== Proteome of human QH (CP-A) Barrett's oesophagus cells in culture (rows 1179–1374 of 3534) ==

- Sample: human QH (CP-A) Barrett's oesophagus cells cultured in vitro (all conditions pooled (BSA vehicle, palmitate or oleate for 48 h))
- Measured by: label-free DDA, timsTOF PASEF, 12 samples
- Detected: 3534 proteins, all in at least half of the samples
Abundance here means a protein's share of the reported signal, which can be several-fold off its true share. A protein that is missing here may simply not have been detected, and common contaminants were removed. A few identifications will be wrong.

- Transmembrane 9 superfamily member 3 (TM9SF3) [Q9HD45] — 160 ppm
- Myc box-dependent-interacting protein 1 (BIN1) [O00499] — 160 ppm
- Eukaryotic translation initiation factor 3 subunit C (EIF3C/EIF3CL) [Q99613] — 160 ppm
- Ras GTPase-activating protein nGAP (RASAL2) [Q9UJF2] — 160 ppm
- Phosphoacetylglucosamine mutase (PGM3) [O95394] — 160 ppm
- MTOR-associated protein MEAK7 (MEAK7) [Q6P9B6] — 160 ppm
- U6 snRNA-associated Sm-like protein LSm1 (LSM1) [O15116] — 160 ppm
- Adenosine deaminase (ADA) [P00813] — 160 ppm
- Large ribosomal subunit protein uL29 (RPL35) [P42766] — 160 ppm
- Clustered mitochondria protein homolog (CLUH) [O75153] — 160 ppm
- TAR DNA-binding protein 43 (TARDBP) [Q13148] — 160 ppm
- Protein SGT1 homolog (SUGT1) [Q9Y2Z0] — 160 ppm
- UDP-N-acetylhexosamine pyrophosphorylase (UAP1) [Q16222] — 160 ppm
- Dual specificity mitogen-activated protein kinase kinase 1 (MAP2K1) [Q02750] — 160 ppm
- Drebrin-like protein (DBNL) [Q9UJU6] — 160 ppm
- Alkyldihydroxyacetonephosphate synthase, peroxisomal (AGPS) [O00116] — 160 ppm
- Vesicle-associated membrane protein 7 (VAMP7) [P51809] — 160 ppm
- HLA class I histocompatibility antigen, B alpha chain (HLA-B) [P01889] — 160 ppm
- Carboxymethylenebutenolidase homolog (CMBL) [Q96DG6] — 160 ppm
- Translational activator of cytochrome c oxidase 1 (TACO1) [Q9BSH4] — 160 ppm
- Adapter SH3BGRL (SH3BGRL) [O75368] — 160 ppm
- Ras-related protein Rab-8A (RAB8A) [P61006] — 160 ppm
- Progranulin (GRN) [P28799] — 160 ppm
- CAAX prenyl protease 1 homolog (ZMPSTE24) [O75844] — 160 ppm
- Selenide, water dikinase 1 (SEPHS1) [P49903] — 160 ppm
- Ribosomal protein eS27-like (RPS27L) [Q71UM5] — 160 ppm
- Polyadenylate-binding protein 4 (PABPC4) [Q13310] — 160 ppm
- SNW domain-containing protein 1 (SNW1) [Q13573] — 160 ppm
- Acidic leucine-rich nuclear phosphoprotein 32 family member E (ANP32E) [Q9BTT0] — 160 ppm
- RNA-binding protein 5 (RBM5) [P52756] — 160 ppm, found in 11 of 12
- Eukaryotic peptide chain release factor subunit 1 (ETF1) [P62495] — 160 ppm
- Fumarylacetoacetase (FAH) [P16930] — 160 ppm
- SAFB-like transcription modulator (SLTM) [Q9NWH9] — 160 ppm
- Melanotransferrin (MELTF) [P08582] — 160 ppm
- Small ribosomal subunit protein uS3 (RPS3) [P23396] — 160 ppm
- Small ribosomal subunit protein uS9m (MRPS9) [P82933] — 160 ppm
- Ankyrin-3 (ANK3) [Q12955] — 160 ppm
- MOB-like protein phocein (MOB4) [Q9Y3A3] — 160 ppm
- Protein FMC1 homolog (FMC1/LUC7L2) [Q96HJ9] — 160 ppm
- Protein S100-A13 (S100A13) [Q99584] — 160 ppm
- V-type proton ATPase subunit H (ATP6V1H) [Q9UI12] — 160 ppm
- Kinesin-1 heavy chain (KIF5B) [P33176] — 160 ppm
- Large ribosomal subunit protein eL34 (RPL34) [P49207] — 160 ppm
- Nuclear protein localization protein 4 homolog (NPLOC4) [Q8TAT6] — 160 ppm
- Microtubule-associated tumor suppressor 1 (MTUS1) [Q9ULD2] — 160 ppm
- Eukaryotic translation initiation factor 3 subunit J (EIF3J) [O75822] — 160 ppm
- 28 kDa heat- and acid-stable phosphoprotein (PDAP1) [Q13442] — 160 ppm
- Splicing factor 3A subunit 1 (SF3A1) [Q15459] — 160 ppm
- Importin subunit alpha-5 (KPNA1/KPNA5) [P52294] — 160 ppm
- PDZ and LIM domain protein 7 (PDLIM7) [Q9NR12] — 150 ppm
- Neutral cholesterol ester hydrolase 1 (NCEH1) [Q6PIU2] — 150 ppm
- Protein HTATIP2 (HTATIP2) [Q9BUP3] — 150 ppm
- Probable ATP-dependent RNA helicase DDX6 (DDX6) [P26196] — 150 ppm
- Protein disulfide-isomerase A5 (PDIA5) [Q14554] — 150 ppm
- Protein disulfide-isomerase TMX3 (TMX3) [Q96JJ7] — 150 ppm
- Ras-related protein Rab-14 (RAB14) [P61106] — 150 ppm
- Acyl-protein thioesterase 2 (LYPLA2) [O95372] — 150 ppm
- Cofilin-2 (CFL2) [Q9Y281] — 150 ppm
- FAST kinase domain-containing protein 4 (TBRG4) [Q969Z0] — 150 ppm
- Putative protein-lysine deacylase ABHD14B (ABHD14B) [Q96IU4] — 150 ppm
- Adenylosuccinate synthetase isozyme 2 (ADSS2) [P30520] — 150 ppm
- Cytoskeleton-associated protein 5 (CKAP5) [Q14008] — 150 ppm
- U1 small nuclear ribonucleoprotein C (SNRPC) [P09234] — 150 ppm
- ADP-ribose glycohydrolase MACROD1 (MACROD1) [Q9BQ69] — 150 ppm
- Ubiquitin-associated protein 2-like (UBAP2L) [Q14157] — 150 ppm
- Integrin alpha-V (ITGAV) [P06756] — 150 ppm
- Amyloid beta A4 precursor protein-binding family B member 1-interacting protein (APBB1IP) [Q7Z5R6] — 150 ppm
- Melanoma-associated antigen C1 (MAGEC1) [O60732] — 150 ppm
- Transforming protein RhoA (RHOA/RHOC) [P61586] — 150 ppm
- Sorting nexin-4 (SNX4) [O95219] — 150 ppm
- Translin (TSN) [Q15631] — 150 ppm
- Ubiquitin-like modifier-activating enzyme 6 (UBA6) [A0AVT1] — 150 ppm
- NADH dehydrogenase [ubiquinone] 1 beta subcomplex subunit 4 (NDUFB4) [O95168] — 150 ppm
- V-type proton ATPase subunit B, brain isoform (ATP6V1B2/ATP6V1B1) [P21281] — 150 ppm
- E3 ubiquitin-protein ligase RNF213 (RNF213) [Q63HN8] — 150 ppm
- DNA repair protein RAD50 (RAD50) [Q92878] — 150 ppm
- Serpin B6 (SERPINB6) [P35237] — 150 ppm
- Protein Niban 2 (NIBAN2) [Q96TA1] — 150 ppm
- Histone H2A type 1-B/E (H2AC4/H2AC25) [P04908] — 150 ppm
- Nucleolar RNA helicase 2 (DDX21) [Q9NR30] — 150 ppm
- Glyoxalase domain-containing protein 4 (GLOD4) [Q9HC38] — 150 ppm
- CAP-Gly domain-containing linker protein 2 (CLIP2) [Q9UDT6] — 150 ppm, found in 11 of 12
- SWI/SNF complex subunit SMARCC2 (SMARCC2) [Q8TAQ2] — 150 ppm
- E3 ubiquitin-protein ligase TRIM32 (TRIM32) [Q13049] — 150 ppm
- ATP-dependent DNA helicase Q1 (RECQL) [P46063] — 150 ppm
- Coiled-coil domain-containing protein 124 (CCDC124) [Q96CT7] — 150 ppm
- cAMP-dependent protein kinase type I-alpha regulatory subunit (PRKAR1A) [P10644] — 150 ppm
- Peroxisomal acyl-coenzyme A oxidase 1 (ACOX1) [Q15067] — 150 ppm
- Beta-hexosaminidase subunit alpha (HEXA) [P06865] — 150 ppm
- Glutamate--cysteine ligase regulatory subunit (GCLM) [P48507] — 150 ppm
- Glutathione S-transferase Mu 3 (GSTM3) [P21266] — 150 ppm
- Phospholipid hydroperoxide glutathione peroxidase GPX4 (GPX4) [P36969] — 150 ppm
- Small COPII coat GTPase SAR1B (SAR1B) [Q9Y6B6] — 150 ppm
- DnaJ homolog subfamily A member 3, mitochondrial (DNAJA3) [Q96EY1] — 150 ppm
- Glutamine synthetase (GLUL) [P15104] — 150 ppm
- Phenylalanine--tRNA ligase alpha subunit (FARSA) [Q9Y285] — 150 ppm
- Mitochondrial import inner membrane translocase subunit Tim10 (TIMM10) [P62072] — 150 ppm
- Isovaleryl-CoA dehydrogenase, mitochondrial (IVD) [P26440] — 150 ppm
- U1 small nuclear ribonucleoprotein 70 kDa (SNRNP70) [P08621] — 150 ppm
- AP-1 complex subunit mu-1 (AP1M1) [Q9BXS5] — 150 ppm
- Signal peptidase complex subunit 2 (SPCS2) [Q15005] — 150 ppm
- Pyridoxal-dependent decarboxylase domain-containing protein 1 (PDXDC1) [Q6P996] — 150 ppm
- Delta(3,5)-Delta(2,4)-dienoyl-CoA isomerase, mitochondrial (ECH1) [Q13011] — 150 ppm
- Synapse-associated protein 1 (SYAP1) [Q96A49] — 150 ppm
- Glycylpeptide N-tetradecanoyltransferase 1 (NMT1) [P30419] — 150 ppm
- RNA-binding protein with serine-rich domain 1 (RNPS1) [Q15287] — 150 ppm
- Mitotic checkpoint protein BUB3 (BUB3) [O43684] — 150 ppm
- Myosin-10 (MYH10) [P35580] — 140 ppm
- Nuclear autoantigenic sperm protein (NASP) [P49321] — 140 ppm
- Lysosomal acid glucosylceramidase (GBA1) [P04062] — 140 ppm
- Guanine nucleotide-binding protein G(I)/G(S)/G(O) subunit gamma-10 (GNG10/DNAJC25) [P50151] — 140 ppm
- Transformation/transcription domain-associated protein (TRRAP) [Q9Y4A5] — 140 ppm
- Mannose-P-dolichol utilization defect 1 protein (MPDU1) [O75352] — 140 ppm
- Elongation factor G, mitochondrial (GFM1) [Q96RP9] — 140 ppm
- Small ribosomal subunit protein mS31 (MRPS31) [Q92665] — 140 ppm
- Pyrroline-5-carboxylate reductase 1, mitochondrial (PYCR1) [P32322] — 140 ppm
- Dynactin subunit 2 (DCTN2) [Q13561] — 140 ppm
- SPARC (SPARC) [P09486] — 140 ppm
- Bifunctional coenzyme A synthase (COASY) [Q13057] — 140 ppm
- Beta-2-syntrophin (SNTB2) [Q13425] — 140 ppm
- Ribosome biogenesis protein BRX1 homolog (BRIX1) [Q8TDN6] — 140 ppm
- Carnitine O-palmitoyltransferase 2, mitochondrial (CPT2) [P23786] — 140 ppm
- Actin-related protein 2/3 complex subunit 1A (ARPC1A) [Q92747] — 140 ppm
- Extended synaptotagmin-1 (ESYT1) [Q9BSJ8] — 140 ppm
- Nucleoside diphosphate kinase 3 (NME3) [Q13232] — 140 ppm
- Cyclin-dependent kinase 11B (CDK11B/CDK11A) [P21127] — 140 ppm
- 26S proteasome regulatory subunit 7 (PSMC2) [P35998] — 140 ppm
- RNA-binding protein FUS (FUS) [P35637] — 140 ppm
- Chromodomain-helicase-DNA-binding protein 4 (CHD4) [Q14839] — 140 ppm
- RNA transcription, translation and transport factor protein (RTRAF) [Q9Y224] — 140 ppm
- Bifunctional 3'-phosphoadenosine 5'-phosphosulfate synthase 1 (PAPSS1) [O43252] — 140 ppm
- Secretory carrier-associated membrane protein 3 (SCAMP3) [O14828] — 140 ppm
- BRCA2 and CDKN1A-interacting protein (BCCIP) [Q9P287] — 140 ppm
- C-1-tetrahydrofolate synthase, cytoplasmic (MTHFD1) [P11586] — 140 ppm
- SEC23-interacting protein (SEC23IP) [Q9Y6Y8] — 140 ppm
- Transcriptional regulator protein Pur-beta (PURB) [Q96QR8] — 140 ppm
- Serine/threonine-protein kinase ATR (ATR) [Q13535] — 140 ppm
- Methionine aminopeptidase 1 (METAP1) [P53582] — 140 ppm
- Small ribosomal subunit protein uS7m (MRPS7) [Q9Y2R9] — 140 ppm
- Mitofusin-2 (MFN2) [O95140] — 140 ppm
- Protein CDV3 homolog (CDV3) [Q9UKY7] — 140 ppm
- 6-phosphofructo-2-kinase/fructose-2,6-bisphosphatase 2 (PFKFB2) [O60825] — 140 ppm
- Protein unc-45 homolog A (UNC45A) [Q9H3U1] — 140 ppm
- Guanine nucleotide-binding protein G(i) subunit alpha-1 (GNAI1) [P63096] — 140 ppm
- Ribosomal L1 domain-containing protein 1 (RSL1D1) [O76021] — 140 ppm
- AH receptor-interacting protein (AIP) [O00170] — 140 ppm
- Lysophospholipase-like protein 1 (LYPLAL1) [Q5VWZ2] — 140 ppm
- Erlin-2 (ERLIN2) [O94905] — 140 ppm
- E3 UFM1-protein ligase 1 (UFL1) [O94874] — 140 ppm
- 26S proteasome non-ATPase regulatory subunit 4 (PSMD4) [P55036] — 140 ppm
- Serine/threonine-protein kinase MRCK beta (CDC42BPB) [Q9Y5S2] — 140 ppm
- Beta/gamma crystallin domain-containing protein 1 (CRYBG1) [Q9Y4K1] — 140 ppm
- Adenylosuccinate lyase (ADSL) [P30566] — 140 ppm
- C-terminal-binding protein 1 (CTBP1) [Q13363] — 140 ppm
- N-acetylglucosamine-6-sulfatase (GNS) [P15586] — 140 ppm
- Adenosine kinase (ADK) [P55263] — 140 ppm
- Cytochrome c oxidase subunit 6A1, mitochondrial (COX6A1) [P12074] — 140 ppm
- Importin-9 (IPO9) [Q96P70] — 140 ppm
- RNA cytidine acetyltransferase (NAT10) [Q9H0A0] — 140 ppm
- C-Jun-amino-terminal kinase-interacting protein 4 (SPAG9) [O60271] — 140 ppm
- Heme-binding protein 2 (HEBP2) [Q9Y5Z4] — 130 ppm
- Far upstream element-binding protein 3 (FUBP3) [Q96I24] — 130 ppm
- Mitochondrial-processing peptidase subunit alpha (PMPCA) [Q10713] — 130 ppm
- Heterogeneous nuclear ribonucleoprotein H2 (HNRNPH2) [P55795] — 130 ppm
- NSFL1 cofactor p47 (NSFL1C) [Q9UNZ2] — 130 ppm
- Platelet-activating factor acetylhydrolase IB subunit beta (PAFAH1B1) [P43034] — 130 ppm
- Rap1 GTPase-GDP dissociation stimulator 1 (RAP1GDS1) [P52306] — 130 ppm
- Cytoplasmic dynein 1 light intermediate chain 2 (DYNC1LI2) [O43237] — 130 ppm
- Trifunctional purine biosynthetic protein adenosine-3 (GART) [P22102] — 130 ppm
- Protein RCC2 (RCC2) [Q9P258] — 130 ppm
- Phosphoribosylformylglycinamidine synthase (PFAS) [O15067] — 130 ppm
- Unconventional myosin-IXb (MYO9B) [Q13459] — 130 ppm
- Laminin subunit beta-2 (LAMB2) [P55268] — 130 ppm
- DNA topoisomerase 2-beta (TOP2B) [Q02880] — 130 ppm
- Brain acid soluble protein 1 (BASP1) [P80723] — 130 ppm
- Polymerase delta-interacting protein 2 (POLDIP2) [Q9Y2S7] — 130 ppm
- Nck-associated protein 1 (NCKAP1) [Q9Y2A7] — 130 ppm
- 182 kDa tankyrase-1-binding protein (TNKS1BP1) [Q9C0C2] — 130 ppm
- PDZ and LIM domain protein 4 (PDLIM4) [P50479] — 130 ppm
- Mitochondrial import inner membrane translocase subunit Tim13 (TIMM13) [Q9Y5L4] — 130 ppm
- Small ribosomal subunit protein eS26 (RPS26/RPS26P11) [P62854] — 130 ppm
- Kinesin light chain 1 (KLC1) [Q07866] — 130 ppm
- Cytochrome b-c1 complex subunit 8 (UQCRQ) [O14949] — 130 ppm, found in 11 of 12
- Probable bifunctional dTTP/UTP pyrophosphatase/methyltransferase protein (ASMTL) [O95671] — 130 ppm
- Dehydrogenase/reductase SDR family member 7 (DHRS7) [Q9Y394] — 130 ppm
- Ubiquitin carboxyl-terminal hydrolase 5 (USP5) [P45974] — 130 ppm
- Cancer/testis antigen 47A (CT47A1) [Q5JQC4] — 130 ppm
- Structural maintenance of chromosomes protein 5 (SMC5) [Q8IY18] — 130 ppm
- Large ribosomal subunit protein eL20 (RPL18A) [Q02543] — 130 ppm
- [Pyruvate dehydrogenase [acetyl-transferring]]-phosphatase 1, mitochondrial (PDP1) [Q9P0J1] — 130 ppm
- Scaffold attachment factor B1 (SAFB) [Q15424] — 130 ppm
- Large ribosomal subunit protein P1 (RPLP1) [P05386] — 130 ppm
- CCR4-NOT transcription complex subunit 1 (CNOT1) [A5YKK6] — 130 ppm
- Prostate stem cell antigen (PSCA) [O43653] — 130 ppm
- tRNA methyltransferase 10 homolog C (TRMT10C) [Q7L0Y3] — 130 ppm
- Nucleolar protein 58 (NOP58) [Q9Y2X3] — 130 ppm